ACSM1 Acyl-coenzyme A synthetase ACSM1, mitochondrial in Bos taurus [Q9BEA2]

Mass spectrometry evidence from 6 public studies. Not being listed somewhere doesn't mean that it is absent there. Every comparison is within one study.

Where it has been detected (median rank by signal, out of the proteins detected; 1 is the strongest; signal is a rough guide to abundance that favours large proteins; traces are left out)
kidney  no. 37 of 5200 (1 study)
liver  no. 20 of 720 (1 study)
submandibular gland  no. 470 of 3100 (1 study)
foodcrust  no. 140 of 230 (1 study)
rumen wall  no. 280 of 560 (1 study)
testis  no. 1100 of 4400 (1 study)

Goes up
pregnancy month >7 vs month 1-2 — corpus luteum of German Fleckvieh dairy cows — 13-fold (n=8)